A0A131Y6F4, Putative antimicrobial peptide microplusin, Ixodes ricinus

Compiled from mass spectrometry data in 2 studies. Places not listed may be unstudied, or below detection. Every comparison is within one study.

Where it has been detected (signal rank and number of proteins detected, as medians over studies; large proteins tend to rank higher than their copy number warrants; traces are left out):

- eggs [rank 21 of 210 (1 study)]
- midgut [rank 470 of 800 (1 study)]

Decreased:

- arginine kinase RNAi knockdown vs GFP control RNAi, in egg clutches of Ixodes ricinus females: 7x (n=3)